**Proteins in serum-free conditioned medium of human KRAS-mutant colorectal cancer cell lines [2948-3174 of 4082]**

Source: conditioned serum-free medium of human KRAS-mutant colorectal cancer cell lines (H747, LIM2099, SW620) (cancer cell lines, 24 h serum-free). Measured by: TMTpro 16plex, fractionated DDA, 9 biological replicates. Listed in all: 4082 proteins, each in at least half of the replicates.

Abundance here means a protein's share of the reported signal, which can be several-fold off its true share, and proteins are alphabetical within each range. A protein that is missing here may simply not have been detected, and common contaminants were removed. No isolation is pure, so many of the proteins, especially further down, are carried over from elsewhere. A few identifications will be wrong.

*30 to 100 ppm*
Gene	Protein
ACP7	Acid phosphatase type 7
ACSL4	Long-chain-fatty-acid--CoA ligase 4
ACSS2	Acetyl-coenzyme A synthetase, cytoplasmic
AP2S1	AP-2 complex subunit sigma
ARL6IP4	ADP-ribosylation factor-like protein 6-interacting protein 4
ARL8A	ADP-ribosylation factor-like protein 8A
ARMC6	Armadillo repeat-containing protein 6
ARSA	Arylsulfatase A
ATP6V1F	V-type proton ATPase subunit F
BABAM2	BRISC and BRCA1-A complex member 2
BAG4	BAG family molecular chaperone regulator 4
BCL2L1	Bcl-2-like protein 1
C1QTNF6	Complement C1q tumor necrosis factor-related protein 6
C5orf22	UPF0489 protein C5orf22
CACHD1	VWFA and cache domain-containing protein 1
CC2D1A	Coiled-coil and C2 domain-containing protein 1A
CC2D1B	Coiled-coil and C2 domain-containing protein 1B
CD14	Monocyte differentiation antigen CD14
CD63	CD63 antigen
CHM	Rab proteins geranylgeranyltransferase component A 1
CKAP2	Cytoskeleton-associated protein 2
COASY	Bifunctional coenzyme A synthase
COX19	Cytochrome c oxidase assembly protein COX19
CPQ	Carboxypeptidase Q
CST1	Cystatin-SN
DCAF7	DDB1- and CUL4-associated factor 7
DDRGK1	DDRGK domain-containing protein 1
DHFR	Dihydrofolate reductase
DNAJB6	DnaJ homolog subfamily B member 6
DOCK11	Dedicator of cytokinesis protein 11
DSC2	Desmocollin-2
EFNA5	Ephrin-A5
EIF1AD	Probable RNA-binding protein EIF1AD
EML3	Echinoderm microtubule-associated protein-like 3
ERI1	3'-5' exoribonuclease 1
ESYT2	Extended synaptotagmin-2
EXOSC1	Exosome complex component CSL4
FADD	FAS-associated death domain protein
FAM91A1	Protein FAM91A1
FBXO2	F-box only protein 2
FLYWCH2	FLYWCH family member 2
GAR1	H/ACA ribonucleoprotein complex subunit 1
GBF1	Golgi-specific brefeldin A-resistance guanine nucleotide exchange factor 1
GFM1	Elongation factor G, mitochondrial
GINS3	DNA replication complex GINS protein PSF3
GOSR1	Golgi SNAP receptor complex member 1
GTF3C3	General transcription factor 3C polypeptide 3
HSD17B10	3-hydroxyacyl-CoA dehydrogenase type-2
IAH1	Isoamyl acetate-hydrolyzing esterase 1 homolog
ICOSLG	ICOS ligand
ISCU	Iron-sulfur cluster assembly enzyme ISCU
ITSN1	Intersectin-1
KDM3B	Lysine-specific demethylase 3B
KIF15	Kinesin-like protein KIF15
LAMTOR1	Ragulator complex protein LAMTOR1
LAMTOR5	Ragulator complex protein LAMTOR5
LRP5	Low-density lipoprotein receptor-related protein 5
MAPK9	Mitogen-activated protein kinase 9
MAVS	Mitochondrial antiviral-signaling protein
MEAK7	MTOR-associated protein MEAK7
MMP15	Matrix metalloproteinase-15
MOCS2	Molybdopterin synthase sulfur carrier subunit
MPI	Mannose-6-phosphate isomerase
MTA1	Metastasis-associated protein MTA1
NCK1	SH2/SH3 adapter protein NCK1
NDUFV2	NADH dehydrogenase [ubiquinone] flavoprotein 2, mitochondrial
NEDD4L	E3 ubiquitin-protein ligase NEDD4-like
NMD3	60S ribosomal export protein NMD3
NOL3	Nucleolar protein 3
NOPCHAP1	NOP protein chaperone 1
NRAS	GTPase NRas
NUDT4	Diphosphoinositol polyphosphate phosphohydrolase 2
NXN	Nucleoredoxin
OTULIN	Ubiquitin thioesterase otulin
PCK1	Phosphoenolpyruvate carboxykinase, cytosolic [GTP]
PDCD4	Programmed cell death protein 4
PDE6D	Retinal rod rhodopsin-sensitive cGMP 3',5'-cyclic phosphodiesterase subunit delta
PLK1	Serine/threonine-protein kinase PLK1
POLDIP3	Polymerase delta-interacting protein 3
PPP1CC	Serine/threonine-protein phosphatase PP1-gamma catalytic subunit
PPP1R12C	Protein phosphatase 1 regulatory subunit 12C
PPP1R13L	RelA-associated inhibitor
PPP1R21	Protein phosphatase 1 regulatory subunit 21
PRIM1	DNA primase small subunit
PRSS8	Prostasin
PSME4	Proteasome activator complex subunit 4
PTN	Pleiotrophin
QTRT2	Queuine tRNA-ribosyltransferase accessory subunit 2
RAD1	Cell cycle checkpoint protein RAD1
RBM5	RNA-binding protein 5
RBPJ	Recombining binding protein suppressor of hairless
RFC4	Replication factor C subunit 4
RIC8A	Chaperone Ric-8A
RIOX2	Ribosomal oxygenase 2
RNASE4	Ribonuclease 4
RNF181	E3 ubiquitin-protein ligase RNF181
RNF214	RING finger protein 214
RPL7L1	Ribosomal protein uL30-like
RPRD2	Regulation of nuclear pre-mRNA domain-containing protein 2
RPS6KA3	Ribosomal protein S6 kinase alpha-3
S100A8	Protein S100-A8
SDCBP2	Syntenin-2
SECTM1	Secreted and transmembrane protein 1
SFSWAP	Splicing factor, suppressor of white-apricot homolog
SGCE	Epsilon-sarcoglycan
SH3PXD2B	SH3 and PX domain-containing protein 2B
SMN1	Survival motor neuron protein
SNRNP27	U4/U6.U5 small nuclear ribonucleoprotein 27 kDa protein
SPTY2D1	Protein SPT2 homolog
SRXN1	Sulfiredoxin-1
SUGP2	SURP and G-patch domain-containing protein 2
TAB1	TGF-beta-activated kinase 1 and MAP3K7-binding protein 1
TBC1D13	TBC1 domain family member 13
THOC6	THO complex subunit 6
TLK1	Serine/threonine-protein kinase tousled-like 1
TOM1	Target of Myb1 membrane trafficking protein
TOM1L2	TOM1-like protein 2
TOR4A	Torsin-4A
UBE2D3	Ubiquitin-conjugating enzyme E2 D3
UBE2L6	Ubiquitin/ISG15-conjugating enzyme E2 L6
UEVLD	Ubiquitin-conjugating enzyme E2 variant 3
VWA2	von Willebrand factor A domain-containing protein 2
WASHC2A	WASH complex subunit 2A
WDR36	WD repeat-containing protein 36
XAB2	Pre-mRNA-splicing factor SYF1
YTHDF3	YTH domain-containing family protein 3
YY1	Transcriptional repressor protein YY1
ZNF148	Zinc finger protein 148

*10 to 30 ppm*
Gene	Protein name
AAR2	Protein AAR2 homolog
ADH1C	Alcohol dehydrogenase 1C
APOO	MICOS complex subunit MIC26
BRIX1	Ribosome biogenesis protein BRX1 homolog
BUD13	BUD13 homolog
CACTIN	Splicing factor Cactin
CCDC25	Coiled-coil domain-containing protein 25
CEP43	Centrosomal protein 43
CHAC2	Glutathione-specific gamma-glutamylcyclotransferase 2
CHCHD2	Coiled-coil-helix-coiled-coil-helix domain-containing protein 2
CHURC1	Protein Churchill
CIT	Citron Rho-interacting kinase
CUTC	Copper homeostasis protein cutC homolog
DHX29	ATP-dependent RNA helicase DHX29
DRAP1	Dr1-associated corepressor
DUS3L	tRNA-dihydrouridine(47) synthase [NAD(P)(+)]-like
DYNLT1	Dynein light chain Tctex-type 1
ERBB3	Receptor tyrosine-protein kinase erbB-3
EXOC4	Exocyst complex component 4
EXOC7	Exocyst complex component 7
FAM114A2	Protein FAM114A2
FAM98A	Protein FAM98A
FBXL18	F-box/LRR-repeat protein 18
FGFRL1	Fibroblast growth factor receptor-like 1
FRYL	Protein furry homolog-like
GALNT4	Polypeptide N-acetylgalactosaminyltransferase 4
GCA	Grancalcin
GNA11	Guanine nucleotide-binding protein subunit alpha-11
GNL1	Guanine nucleotide-binding protein-like 1
H2BC26	Histone H2B type 3-B
H6PD	GDH/6PGL endoplasmic bifunctional protein
HIP1R	Huntingtin-interacting protein 1-related protein
HMG20A	High mobility group protein 20A
HS1BP3	HCLS1-binding protein 3
HSP90AB4P	Putative heat shock protein HSP 90-beta 4
IDH2	Isocitrate dehydrogenase [NADP], mitochondrial
ISY1	Pre-mRNA-splicing factor ISY1 homolog
ITGB5	Integrin beta-5
LCMT1	Leucine carboxyl methyltransferase 1
LEO1	RNA polymerase-associated protein LEO1
LHPP	Phospholysine phosphohistidine inorganic pyrophosphate phosphatase
LPXN	Leupaxin
LYN	Tyrosine-protein kinase Lyn
MAN1A2	Mannosyl-oligosaccharide 1,2-alpha-mannosidase IB
MANEA	Glycoprotein endo-alpha-1,2-mannosidase
MANEAL	Glycoprotein endo-alpha-1,2-mannosidase-like protein
MAP4K4	Mitogen-activated protein kinase kinase kinase kinase 4
MAPK14	Mitogen-activated protein kinase 14
METTL1	tRNA (guanine-N(7)-)-methyltransferase
MICA	MHC class I polypeptide-related sequence A
MITD1	MIT domain-containing protein 1
MMS19	MMS19 nucleotide excision repair protein homolog
MYO6	Unconventional myosin-VI
NDUFA8	NADH dehydrogenase [ubiquinone] 1 alpha subcomplex subunit 8
NEFM	Neurofilament medium polypeptide
NFKB1	Nuclear factor NF-kappa-B p105 subunit
NIT1	Deaminated glutathione amidase
NME2P1	Putative nucleoside diphosphate kinase
NOP10	H/ACA ribonucleoprotein complex subunit 3
NRG1	Pro-neuregulin-1, membrane-bound isoform
NUDT2	Bis(5'-nucleosyl)-tetraphosphatase [asymmetrical]
PCDHGA2	Protocadherin gamma-A2
PNO1	RNA-binding protein PNO1
POLD2	DNA polymerase delta subunit 2
POLR1F	DNA-directed RNA polymerase I subunit RPA43
PPT2	Lysosomal thioesterase PPT2
PSMG2	Proteasome assembly chaperone 2
PTPN6	Tyrosine-protein phosphatase non-receptor type 6
PYCR3	Pyrroline-5-carboxylate reductase 3
QTRT1	Queuine tRNA-ribosyltransferase catalytic subunit 1
RAB6D	Ras-related protein Rab-6D
RABEP2	Rab GTPase-binding effector protein 2
RNPS1	RNA-binding protein with serine-rich domain 1
RRAS2	Ras-related protein R-Ras2
RSRC2	Arginine/serine-rich coiled-coil protein 2
SAA2	Serum amyloid A-2 protein
SEC24A	Protein transport protein Sec24A
SEC61B	Protein transport protein Sec61 subunit beta
SH3GLB2	Endophilin-B2
SIRT5	NAD-dependent protein deacylase sirtuin-5, mitochondrial
SLC4A2	Anion exchange protein 2
SMTN	Smoothelin
SPDL1	Protein Spindly
STMN3	Stathmin-3
SUCLA2	Succinate--CoA ligase [ADP-forming] subunit beta, mitochondrial
TACC2	Transforming acidic coiled-coil-containing protein 2
TAX1BP3	Tax1-binding protein 3
TNIK	TRAF2 and NCK-interacting protein kinase
TOM1L1	TOM1-like protein 1
TPMT	Thiopurine S-methyltransferase
TSC22D2	TSC22 domain family protein 2
TUBA1A	Tubulin alpha-1A chain
TYMP	Thymidine phosphorylase
UBE2B	Ubiquitin-conjugating enzyme E2 B
UNC119B	Protein unc-119 homolog B
VPS50	Syndetin
WDR3	WD repeat-containing protein 3
ZFP91	E3 ubiquitin-protein ligase ZFP91
ZNF598	E3 ubiquitin-protein ligase ZNF598